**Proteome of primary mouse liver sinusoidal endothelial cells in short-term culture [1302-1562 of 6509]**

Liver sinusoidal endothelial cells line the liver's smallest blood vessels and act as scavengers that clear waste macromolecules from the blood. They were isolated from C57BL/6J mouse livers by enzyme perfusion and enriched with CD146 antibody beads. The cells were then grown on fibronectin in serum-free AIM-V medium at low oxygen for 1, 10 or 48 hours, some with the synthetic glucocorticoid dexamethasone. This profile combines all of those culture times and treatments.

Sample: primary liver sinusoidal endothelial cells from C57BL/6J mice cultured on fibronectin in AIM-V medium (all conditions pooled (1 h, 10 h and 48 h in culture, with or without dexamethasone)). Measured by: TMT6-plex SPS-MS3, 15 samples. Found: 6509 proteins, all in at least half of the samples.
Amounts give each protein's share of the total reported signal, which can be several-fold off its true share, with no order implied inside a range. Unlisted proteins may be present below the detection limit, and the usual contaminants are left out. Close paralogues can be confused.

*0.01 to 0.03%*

| Gene name | Description |
| --- | --- |
| Abcc1 | Multidrug resistance-associated protein 1 |
| Abce1 | ATP-binding cassette sub-family E member 1 |
| Abhd14b | Putative protein-lysine deacylase ABHD14B |
| Abhd16a | Phosphatidylserine lipase ABHD16A |
| Abi1 | Abl interactor 1 |
| Acad9 | Complex I assembly factor ACAD9, mitochondrial |
| Acot9/Acot10 | Acyl-coenzyme A thioesterase 9, mitochondrial |
| Acsl4 | Long-chain-fatty-acid--CoA ligase 4 |
| Afg3l2 | Mitochondrial inner membrane m-AAA protease component AFG3L2 |
| Ahcyl1 | S-adenosylhomocysteine hydrolase-like protein 1 |
| Akr1c13 | Aldo-keto reductase family 1 member C13 |
| Aldh1a1 | Aldehyde dehydrogenase 1A1 |
| Aldh4a1 | Delta-1-pyrroline-5-carboxylate dehydrogenase, mitochondrial |
| Aldh7a1 | Alpha-aminoadipic semialdehyde dehydrogenase |
| Arhgap25 | Rho GTPase-activating protein 25 |
| Arhgef2 | Rho guanine nucleotide exchange factor 2 |
| Arih1 | E3 ubiquitin-protein ligase ARIH1 |
| Arpc4 | Actin-related protein 2/3 complex subunit 4 |
| Atad3a | ATPase family AAA domain-containing protein 3A |
| Atl3 | Atlastin-3 |
| Atp13a1 | Endoplasmic reticulum transmembrane helix translocase |
| Atp6v0d1 | V-type proton ATPase subunit d 1 |
| Bag6 | Large proline-rich protein BAG6 |
| Bicd2 | Protein bicaudal D homolog 2 |
| Bsg | Basigin |
| Ca3 | Carbonic anhydrase 3 |
| Ca8 | Carbonic anhydrase-related protein |
| Cad | Multifunctional protein CAD |
| Calcrl | Calcitonin gene-related peptide type 1 receptor |
| Casp1 | Caspase-1 |
| Cd93 | Complement component C1q receptor |
| Cdc5l | Cell division cycle 5-like protein |
| Cdv3 | Protein CDV3 |
| Cert1 | Ceramide transfer protein |
| Ces2e | Pyrethroid hydrolase Ces2e |
| Chmp2b | Charged multivesicular body protein 2b |
| Cmpk1 | UMP-CMP kinase |
| Cnbp | CCHC-type zinc finger nucleic acid binding protein |
| Cnpy2 | Protein canopy homolog 2 |
| Colgalt1 | Procollagen galactosyltransferase 1 |
| Commd3 | COMM domain-containing protein 3 |
| Cope | Coatomer subunit epsilon |
| Cops5 | COP9 signalosome complex subunit 5 |
| Copz1 | Coatomer subunit zeta-1 |
| Cox7c | Cytochrome c oxidase subunit 7C, mitochondrial |
| Crkl | Crk-like protein |
| Cryz | Quinone oxidoreductase |
| Ctbp1 | C-terminal-binding protein 1 |
| Ctbs | Di-N-acetylchitobiase |
| Cul1 | Cullin-1 |
| Czib | CXXC motif containing zinc binding protein |
| Dazap1 | DAZ-associated protein 1 |
| Dctn3 | Dynactin subunit 3 |
| Ddx23 | Probable ATP-dependent RNA helicase DDX23 |
| Ddx42 | ATP-dependent RNA helicase DDX42 |
| Dennd3 | DENN domain-containing protein 3 |
| Dhrs1 | Dehydrogenase/reductase SDR family member 1 |
| Diaph1 | Protein diaphanous homolog 1 |
| Dnajc10 | DnaJ homolog subfamily C member 10 |
| Dnajc7 | DnaJ homolog subfamily C member 7 |
| Dnase2 | Deoxyribonuclease-2-alpha |
| Dnpep | Aspartyl aminopeptidase |
| Dock4 | Dedicator of cytokinesis protein 4 |
| Dtx3l | E3 ubiquitin-protein ligase DTX3L |
| Ech1 | Delta(3,5)-Delta(2,4)-dienoyl-CoA isomerase, mitochondrial |
| Eci1 | Enoyl-CoA delta isomerase 1, mitochondrial |
| Edc4 | Enhancer of mRNA-decapping protein 4 |
| Eif3h | Eukaryotic translation initiation factor 3 subunit H |
| Eif5 | Eukaryotic translation initiation factor 5 |
| Enpp4 | Bis(5'-adenosyl)-triphosphatase enpp4 |
| Enpp6 | Glycerophosphocholine cholinephosphodiesterase ENPP6 |
| Entpd1 | Ectonucleoside triphosphate diphosphohydrolase 1 |
| Ephx2 | Bifunctional epoxide hydrolase 2 |
| Etf1 | Eukaryotic peptide chain release factor subunit 1 |
| Ezr | Ezrin |
| Fam114a2 | Protein FAM114A2 |
| Fbp1 | Fructose-1,6-bisphosphatase 1 |
| Fcgrt | IgG receptor FcRn large subunit p51 |
| Fchsd2 | F-BAR and double SH3 domains protein 2 |
| Fermt3 | Fermitin family homolog 3 |
| Fkbp2 | Peptidyl-prolyl cis-trans isomerase FKBP2 |
| Fnbp1 | Formin-binding protein 1 |
| Fubp3 | Far upstream element (FUSE) binding protein 3 |
| Fyn | Tyrosine-protein kinase Fyn |
| G3bp2 | Ras GTPase-activating protein-binding protein 2 |
| Gaa | Lysosomal alpha-glucosidase |
| Galk1 | Galactokinase |
| Galns | N-acetylgalactosamine-6-sulfatase |
| Gbp6 | Guanylate-binding protein 6 |
| Ggh | Gamma-glutamyl hydrolase |
| Gimap9 | GTPase IMAP family member 9 |
| Gla | Alpha-galactosidase A |
| Glul | Glutamine synthetase |
| Gmds | GDP-mannose 4,6 dehydratase |
| Gnmt | Glycine N-methyltransferase |
| Gorasp2 | Golgi reassembly-stacking protein 2 |
| Gphn | Gephyrin |
| Gpx4 | Phospholipid hydroperoxide glutathione peroxidase GPX4 |
| Grhpr | Glyoxylate reductase/hydroxypyruvate reductase |
| Grin2d | Glutamate receptor ionotropic, NMDA 2D |
| Gstk1 | Glutathione S-transferase kappa 1 |
| Gtf2i | General transcription factor II-I |
| H1-1 | Histone H1.1 |
| H2-Aa | H-2 class II histocompatibility antigen, A-B alpha chain |
| Hectd1 | E3 ubiquitin-protein ligase HECTD1 |
| Hmgn5 | High mobility group nucleosome-binding domain-containing protein 5 |
| Hpx | Hemopexin |
| Hsd11b1 | 11-beta-hydroxysteroid dehydrogenase 1 |
| Hsdl2 | Hydroxysteroid dehydrogenase-like protein 2 |
| Idh3b | Isocitrate dehydrogenase |
| Ighv1-43 | Immunoglobulin heavy variable V1-43 |
| Igtp | Immunity-related GTPase family M protein 3 |
| Inpp5b | Type II inositol 1,4,5-trisphosphate 5-phosphatase |
| Inppl1 | Phosphatidylinositol 3,4,5-trisphosphate 5-phosphatase 2 |
| Ist1 | IST1 homolog |
| Itga9 | Integrin alpha-9 |
| Ivd | Isovaleryl-CoA dehydrogenase, mitochondrial |
| Kpna3 | Importin subunit alpha-4 |
| Lamtor5 | Ragulator complex protein LAMTOR5 |
| Lman2 | Vesicular integral-membrane protein VIP36 |
| Lnpep | Leucyl-cystinyl aminopeptidase |
| Macroh2a1 | Core histone macro-H2A.1 |
| Man2b1 | Lysosomal alpha-mannosidase |
| Man2b2 | Epididymis-specific alpha-mannosidase |
| Manf | Mesencephalic astrocyte-derived neurotrophic factor |
| Map2k2 | Dual specificity mitogen-activated protein kinase kinase 2 |
| Map4k5 | Mitogen-activated protein kinase kinase kinase kinase 5 |
| Marveld1 | MARVEL domain-containing protein 1 |
| Mertk | Tyrosine-protein kinase Mer |
| Mgst1 | Microsomal glutathione S-transferase 1 |
| Mlkl | Mixed lineage kinase domain-like protein |
| Mpp1 | 55 kDa erythrocyte membrane protein |
| Mprip | Myosin phosphatase Rho-interacting protein |
| Mtarc2 | Mitochondrial amidoxime reducing component 2 |
| Mtmr12 | Myotubularin-related protein 12 |
| Nagk | N-acetyl-D-glucosamine kinase |
| Nasp | Nuclear autoantigenic sperm protein |
| Ndufb11 | NADH dehydrogenase [ubiquinone] 1 beta subcomplex subunit 11, mitochondrial |
| Ndufs6 | NADH dehydrogenase [ubiquinone] iron-sulfur protein 6, mitochondrial |
| Necap2 | Adaptin ear-binding coat-associated protein 2 |
| Nek9 | Serine/threonine-protein kinase Nek9 |
| Nif3l1 | NIF3-like protein 1 |
| Nipsnap2 | Protein NipSnap homolog 2 |
| Nmi | N-myc-interactor |
| Nolc1 | Nucleolar and coiled-body phosphoprotein 1 |
| Npc2 | NPC intracellular cholesterol transporter 2 |
| Npepl1 | Probable aminopeptidase NPEPL1 |
| Nrp2 | Neuropilin-2 |
| Nsun2 | RNA cytosine C(5)-methyltransferase NSUN2 |
| Nt5c | 5'(3')-deoxyribonucleotidase, cytosolic type |
| Nucb2 | Nucleobindin-2 |
| Nucks1 | Nuclear ubiquitous casein and cyclin-dependent kinase substrate 1 |
| Nup107 | Nuclear pore complex protein Nup107 |
| Nup214 | Nuclear pore complex protein Nup214 |
| Nup54 | Nuclear pore complex protein Nup54 |
| Oxct1 | Succinyl-CoA:3-ketoacid coenzyme A transferase 1, mitochondrial |
| Oxsr1 | Serine/threonine-protein kinase OSR1 |
| Parp9 | Protein mono-ADP-ribosyltransferase PARP9 |
| Pcca | Propionyl-CoA carboxylase alpha chain, mitochondrial |
| Pdhb | Pyruvate dehydrogenase E1 component subunit beta, mitochondrial |
| Pdlim5 | PDZ and LIM domain protein 5 |
| Pds5a | Sister chromatid cohesion protein PDS5 homolog A |
| Pdxdc1 | Pyridoxal-dependent decarboxylase domain-containing protein 1 |
| Pepd | Xaa-Pro dipeptidase |
| Pfdn6 | Prefoldin subunit 6 |
| Pggt1b | Geranylgeranyl transferase type-1 subunit beta |
| Pik3r4 | Phosphoinositide 3-kinase regulatory subunit 4 |
| Pitrm1 | Presequence protease, mitochondrial |
| Plbd1 | Phospholipase B-like 1 |
| Plcg1 | 1-phosphatidylinositol 4,5-bisphosphate phosphodiesterase gamma-1 |
| Plpbp | Pyridoxal phosphate homeostasis protein |
| Plrg1 | Pleiotropic regulator 1 |
| Pnn | Pinin |
| Pon2 | Serum paraoxonase/arylesterase 2 |
| Ppm1a | Protein phosphatase 1A |
| Ppm1f | Protein phosphatase 1F |
| Ppp1r7 | Protein phosphatase 1 regulatory subunit 7 |
| Ppp6c | Serine/threonine-protein phosphatase 6 catalytic subunit |
| Ppp6r3 | Serine/threonine-protein phosphatase 6 regulatory subunit 3 |
| Prdx3 | Thioredoxin-dependent peroxide reductase, mitochondrial |
| Prkacb | cAMP-dependent protein kinase catalytic subunit beta |
| Prpf19 | Pre-mRNA-processing factor 19 |
| Prpf4 | U4/U6 small nuclear ribonucleoprotein Prp4 |
| Prpf40a | Pre-mRNA-processing factor 40 homolog A |
| Prps1 | Ribose-phosphate pyrophosphokinase 1 |
| Psmb2 | Proteasome subunit beta type-2 |
| Psmd5 | 26S proteasome non-ATPase regulatory subunit 5 |
| Psmd9 | 26S proteasome non-ATPase regulatory subunit 9 |
| Pygl | Glycogen phosphorylase, liver form |
| Rab12 | Ras-related protein Rab-12 |
| Rab1b | Ras-related protein Rab-1B |
| Rab35 | Ras-related protein Rab-35 |
| Rad23a | UV excision repair protein RAD23 homolog A |
| Ralb | Ras-related protein Ral-B |
| Ralgapb | Ral GTPase-activating protein subunit beta |
| Rbm10 | RNA-binding protein 10 |
| Rbms2 | RNA-binding motif, single-stranded-interacting protein 2 |
| Rbmx | RNA-binding motif protein, X chromosome |
| Reep3 | Receptor expression-enhancing protein 3 |
| Ripk1 | Receptor-interacting serine/threonine-protein kinase 1 |
| Ripk3 | Receptor-interacting serine/threonine-protein kinase 3 |
| Rpl18a | Large ribosomal subunit protein eL20 |
| Rpl21 | Large ribosomal subunit protein eL21 |
| Rpl26 | Large ribosomal subunit protein uL24 |
| Rpl28 | Large ribosomal subunit protein eL28 |
| Rps26 | Small ribosomal subunit protein eS26 |
| Rras2 | Ras-related protein R-Ras2 |
| Rufy1 | RUN and FYVE domain-containing protein 1 |
| Sart1 | U4/U6.U5 tri-snRNP-associated protein 1 |
| Sash1 | SAM and SH3 domain-containing protein 1 |
| Scyl2 | SCY1-like protein 2 |
| Sec13 | Protein SEC13 homolog |
| Sec16a | Protein transport protein Sec16A |
| Sec63 | Translocation protein SEC63 homolog |
| Serpina3f | Serine protease inhibitor A3F |
| She | SH2 domain-containing adapter protein E |
| Sipa1 | Signal-induced proliferation-associated protein 1 |
| Slc9a9 | Sodium/hydrogen exchanger 9 |
| Smap1 | Stromal membrane-associated protein 1 |
| Snx8 | Sorting nexin-8 |
| Son | Protein SON |
| Srrm1 | Serine/arginine repetitive matrix protein 1 |
| Srsf7 | Serine/arginine-rich splicing factor 7 |
| Ssrp1 | FACT complex subunit SSRP1 |
| Stag2 | Cohesin subunit SA-2 |
| Stam2 | Signal transducing adapter molecule 2 |
| Stat3 | Signal transducer and activator of transcription 3 |
| Stk3 | Serine/threonine-protein kinase 3 |
| Strn3 | Striatin-3 |
| Stt3a | Dolichyl-diphosphooligosaccharide--protein glycosyltransferase subunit STT3A |
| Tanc1 | Protein TANC1 |
| Tapbp | Tapasin |
| Tbl1x | F-box-like/WD repeat-containing protein TBL1X |
| Tek | Angiopoietin-1 receptor |
| Tex264 | Testis-expressed protein 264 homolog |
| Tfam | Transcription factor A, mitochondrial |
| Tfg | TFG protein |
| Thumpd1 | THUMP domain-containing protein 1 |
| Tln2 | Talin-2 |
| Tm9sf3 | Transmembrane 9 superfamily member 3 |
| Tmed10 | Transmembrane emp24 domain-containing protein 10 |
| Tmed7 | Transmembrane emp24 domain-containing protein 7 |
| Tmem43 | Transmembrane protein 43 |
| Tmtc3 | Protein O-mannosyl-transferase TMTC3 |
| Tmx1 | Thioredoxin-related transmembrane protein 1 |
| Tnpo1 | Transportin-1 |
| Tns3 | Tensin-3 |
| Trappc12 | Trafficking protein particle complex subunit 12 |
| Triobp | TRIO and F-actin-binding protein |
| Trip10 | Cdc42-interacting protein 4 |
| Tsn | Translin |
| Tspan7 | Tetraspanin-7 |
| Ttll12 | Tubulin--tyrosine ligase-like protein 12 |
| Tuba1b | Tubulin alpha-1B chain |
| Txndc12 | Thioredoxin domain-containing protein 12 |
| Ubtf | Nucleolar transcription factor 1 |
| Uqcrb | Cytochrome b-c1 complex subunit 7 |
| Vasp | Vasodilator-stimulated phosphoprotein |
| Vcpip1 | Deubiquitinating protein VCPIP1 |
| Ywhaq | 14-3-3 protein theta |
| Zfr | Zinc finger RNA-binding protein |